FA 22:5

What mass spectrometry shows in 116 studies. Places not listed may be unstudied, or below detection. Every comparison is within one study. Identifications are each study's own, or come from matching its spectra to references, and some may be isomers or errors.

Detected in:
* blood plasma (Homo sapiens): 22 studies
* blood serum (Mus musculus): 9 studies
* blood serum (Homo sapiens): 8 studies
* blood plasma (Mus musculus): 8 studies
* liver (Mus musculus): 6 studies
* feces (Homo sapiens): 5 studies
* feces (Mus musculus): 4 studies
* blood plasma (Rattus norvegicus): 4 studies
* heart (Mus musculus): 3 studies
* lung (Mus musculus): 3 studies
* cecal contents (Mus musculus): 3 studies
* cerebral cortex (Mus musculus): 3 studies
* liver (Homo sapiens): 2 studies
* urine (Homo sapiens): 2 studies
* brain (Mus musculus): 2 studies
* ear skin (Mus musculus): 2 studies
* kidney (Mus musculus): 2 studies
* skeletal muscle (Mus musculus): 2 studies
* white adipose tissue (Mus musculus): 2 studies
* basal ganglia (Mus musculus): 2 studies
* cerebellum (Mus musculus): 2 studies
* hippocampus (Mus musculus): 2 studies
* hypothalamus (Mus musculus): 2 studies
* medulla (Mus musculus): 2 studies
* midbrain (Mus musculus): 2 studies
* olfactory bulb (Mus musculus): 2 studies
* pons (Mus musculus): 2 studies
* thalamus (Mus musculus): 2 studies
* colon contents (Mus musculus): 2 studies
* right ventricle (Rattus norvegicus): 2 studies
* cultured cells (Trypanosoma brucei brucei): 2 studies
* skeletal muscle (Bos taurus): 1 study
* MDCK cells (Canis lupus familiaris): 1 study
* whole body (Haemonchus contortus): 1 study
* HEK293 cells (Homo sapiens): 1 study
* scalp (Homo sapiens): 1 study
* blood serum (Homo sapiens with Plasmodium falciparum): 1 study
* breast milk (Homo sapiens): 1 study
* jejunum lumen (Homo sapiens): 1 study
* hepatocytes (Homo sapiens): 1 study
* fallopian tube epithelial cells (Homo sapiens): 1 study
* ovarian cancer cells (Homo sapiens): 1 study
* left ventricle (Homo sapiens): 1 study
* A549 cells (Homo sapiens): 1 study
* A549 cells (Homo sapiens with Rickettsia parkeri): 1 study
* umbilical cord blood plasma (Homo sapiens): 1 study
* HCT116 spheroids (Homo sapiens): 1 study
* HT-29 spheroids (Homo sapiens): 1 study
* red blood cells (Homo sapiens): 1 study
* blood (Homo sapiens): 1 study
* mammary epithelial stem-like cells (Homo sapiens): 1 study
* HT-1080 cells (Homo sapiens): 1 study
* MDS-L cells (Homo sapiens): 1 study
* liver (Macaca fascicularis): 1 study
* blood serum (Macaca fascicularis): 1 study
* hepatic portal vein serum (Macaca fascicularis): 1 study
* blood plasma (Mirounga angustirostris): 1 study
* adrenal gland (Mus musculus): 1 study
* brown adipose tissue (Mus musculus): 1 study
* eye (Mus musculus): 1 study
* small intestine (Mus musculus): 1 study
* testis (Mus musculus): 1 study
* hindbrain (Mus musculus): 1 study
* cecal contents (Mus musculus with Clostridioides difficile): 1 study
* epididymal adipose tissue (Mus musculus): 1 study
* blood (Mus musculus): 1 study
* bone marrow-derived macrophages (Mus musculus): 1 study
* small intestine contents (Mus musculus): 1 study
* blood plasma (Mus musculus with Plasmodium chabaudi): 1 study
* cecum (Mus musculus with Escherichia coli): 1 study
* cecum (Mus musculus): 1 study
* lung airways (Mus musculus): 1 study
* cultured kidney cells (Mus musculus): 1 study
* lung (Mus musculus with Mycobacterium tuberculosis): 1 study
* colon mucosa (Mus musculus): 1 study
* inguinal adipose tissue (Mus musculus): 1 study
* perigonadal adipose tissue (Mus musculus): 1 study
* proximal small intestine contents (Mus musculus): 1 study
* mid small intestine contents (Mus musculus): 1 study
* distal small intestine contents (Mus musculus): 1 study
* heart ventricle (Mus musculus): 1 study
* feces (Mus musculus with Limosilactobacillus reuteri): 1 study
* liver tumor (Mus musculus): 1 study
* extensor digitorum longus muscle (Mus musculus): 1 study
* soleus muscle (Mus musculus): 1 study
* gastrocnemius muscle (Mus musculus): 1 study
* CD8+ T cells (Mus musculus): 1 study
* spleen (Myotis lucifugus): 1 study
* spleen (Myotis lucifugus with Pseudogymnoascus destructans): 1 study
* white adipose tissue (Myotis lucifugus): 1 study
* blood serum (Rattus norvegicus): 1 study
* hippocampus (Rattus norvegicus): 1 study
* gastrocnemius muscle (Rattus norvegicus): 1 study
* lung (Rattus norvegicus): 1 study
* liver (Rattus norvegicus): 1 study
* brown adipose tissue (Rattus norvegicus): 1 study
* white adipose tissue (Rattus norvegicus): 1 study
* kidney (Rattus norvegicus): 1 study
* heart (Rattus norvegicus): 1 study
* optic chiasm (Xenopus laevis): 1 study
* optic tectum (Xenopus laevis): 1 study
* feces (microbial community with Homo sapiens): 1 study

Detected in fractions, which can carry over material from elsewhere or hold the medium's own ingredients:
* heart, mitochondria (Mus musculus): 1 study
* skeletal muscle, mitochondria (Mus musculus): 1 study
* kidney cortex, mitochondria (Rattus norvegicus): 1 study

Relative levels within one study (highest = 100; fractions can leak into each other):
* Mus musculus: olfactory bulb 100, cerebellum 82, hypothalamus 80, thalamus 77, down to basal ganglia 48

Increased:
* streptozotocin-induced diabetes (16 weeks) vs non-diabetic vehicle, in blood plasma of adult male FVB/NJ mice: 1.5-fold (n=6)
* offspring high-fat diet vs control diet, mothers on control diet, in serum of adult male C57BL/6J mice: 2.2-fold (n=7)
* ad libitum vs isocaloric feeding, both non-cachectic C26, in serum of adult male CD2F1 mice bearing C26 colon carcinoma tumors: 1.9-fold (n=10)
* TLR3 ligand (24 h) vs untreated, in bone marrow-derived macrophages differentiated in culture from C57BL/6J mice: 1.8-fold (n=4)
* TLR4 ligand (24 h) vs untreated, in bone marrow-derived macrophages differentiated in culture from C57BL/6J mice: 1.6-fold (n=4)
* TLR3 ligand (48 h) vs untreated, in bone marrow-derived macrophages from C57BL/6J mice: 1.5-fold (n=4)
* interferon-gamma vs untreated, in bone marrow-derived macrophages from C57BL/6J mice, wild-type: 1.5-fold (n=4)
* TLR3 ligand vs untreated, in bone marrow-derived macrophages from C57BL/6J mice, wild-type: 1.9-fold (n=4)
* TLR4 ligand vs untreated, in bone marrow-derived macrophages from C57BL/6J mice, wild-type: 2.5-fold (n=4)
* TLR4 ligand plus interferon-gamma vs untreated, in bone marrow-derived macrophages from C57BL/6J mice, wild-type: 1.7-fold (n=4)
* TLR4 ligand vs untreated, in IFNAR knockout cells, in bone marrow-derived macrophages from C57BL/6J mice, IFNAR knockout: 1.5-fold (n=4)
* Fads2 knockout vs wild type, in brain of 8-10 week old male C57BL/6J mice: 2.9-fold (n=3)
* G6pd knockout vs G6pd control, in activated splenic naive CD8+ T cells from male C57BL/6J mice, cultured with anti-CD3, anti-CD28 and IL-2 for 24 h: 23-fold (n=3)
* Pgd knockout vs Pgd flox/flox control, in activated splenic CD8+ T cells from mice, cultured 24 h with anti-CD3, anti-CD28 and IL-2: 2.4-fold (n=3)
* 30 h after C. difficile challenge vs before challenge, in cecal content of cefoperazone-treated adult C57BL/6 mice: 4.6-fold (n=7)
* MMV688776 (0.5 µM, 5 h) vs DMSO, in cultured bloodstream-form Trypanosoma brucei brucei strain 427 cells: 3.1-fold (n=3)
* MMV688796 (0.5 µM, 5 h) vs DMSO, in cultured bloodstream-form Trypanosoma brucei brucei strain 427 cells: 4-fold (n=3)
* MMV688797 (0.5 µM, 5 h) vs DMSO, in cultured bloodstream-form Trypanosoma brucei brucei strain 427 cells: 1.9-fold (n=4)
* MMV688958 (0.5 µM, 5 h) vs DMSO, in cultured bloodstream-form Trypanosoma brucei brucei strain 427 cells: 2.5-fold (n=4)
* MIPS15 (1 µM, 5 h) vs DMSO, in cultured bloodstream-form Trypanosoma brucei brucei strain 427 cells: 1.9-fold (n=4)
* Fads2 knockout vs wild type, in ear skin of 8-10 week old male C57BL/6J mice: 1.8-fold (n=3)
* Spade vs wild type at 10 weeks, in ear skin of mice at 10 weeks of age: 3.5-fold (n=3)
* colorectal adenoma vs healthy controls, in human feces: 5.9-fold (n=30)
* Crohn disease vs healthy controls, in feces of adult humans: 3.4-fold (n=16)
* cardiomyocyte-specific Pla2g6 knockout vs wild type, both after transverse aortic constriction, in hearts of adult male C57BL/6J mice: 2.1-fold (n=5)
* db/db vs WT, both exposed to room air, in lungs of 10-week-old female db/db mice vs lungs of 10-week-old female WT C57BL/6J mice: 1.8-fold (n=8)
* ozone vs air, both on control water, in lung tissue of adult male C57BL/6J mice: 1.5-fold (n=8)
* high cholesterol/high fat diet vs normal diet, both wild type, in thioglycollate-elicited peritoneal macrophages of male mice: 3.7-fold (n=9)
* high cholesterol/high fat diet vs normal diet, both Ldlr knockout, in thioglycollate-elicited peritoneal macrophages of male mice: 2.7-fold (n=9)
* Ldlr knockout vs wild type, both on normal diet, in thioglycollate-elicited peritoneal macrophages of male mice: 1.9-fold (n=9)
* Fads2 knockout vs wild type, in white adipose tissue of 8-10 week old male C57BL/6J mice: 1.9-fold (n=3)

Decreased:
* 60 min after insulin vs before insulin, in plasma of northern elephant seal pups fasting 1-2 weeks after weaning: 4.6-fold (n=4)
* TLR2 ligand (48 h) vs untreated, in bone marrow-derived macrophages from male C57BL/6J mice: 1.9-fold (n=4)
* TLR7 ligand (48 h) vs untreated, in bone marrow-derived macrophages from male C57BL/6J mice: 1.9-fold (n=4)
* TLR9 ligand (48 h) vs untreated, in bone marrow-derived macrophages from male C57BL/6J mice: 1.7-fold (n=4)
* TLR2 ligand (48 h) vs untreated, TRIF knockout, in bone marrow-derived macrophages from C57BL/6J mice: 1.6-fold (n=4)
* amoxicillin vs vehicle, in luminal contents of the cecum of C57BL/6 mice: 2.5-fold (n=6)
* 16 weeks vs 3 weeks old, in cerebral cortex of male and female C57BL/6NCrl mice: 1.6-fold (n=16)
* amoxicillin vs vehicle, in luminal contents of the distal small intestine of C57BL/6 mice: 2.2-fold (n=6)
* high-cellulose purified diet with 8% inulin vs low-fiber purified diet, both with anti-PD-1, in feces of female C57BL/6J mice bearing subcutaneous tumors: 2.2-fold (n=6)
* transverse aortic constriction vs sham, in Pla2g6 wild-type mice, in hearts of adult male C57BL/6J mice: 2.6-fold (n=4)
* dilated cardiomyopathy vs non-transgenic, both on standard chow, in ventricles of 26-week-old male mice: 1.6-fold (n=7)
* LPS (24 h) vs vehicle, in liver of pregnant mice at gestational day 17: 1.7-fold (n=6)
* Fads2 knockout vs wild type, in testis of 8-10 week old male C57BL/6J mice: 6.7-fold (n=3)

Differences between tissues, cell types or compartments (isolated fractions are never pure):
* olfactory bulb vs cerebral cortex, in brain regions of 92-week-old wild-type C57BL/6N mice: 1.5-fold higher (n=15)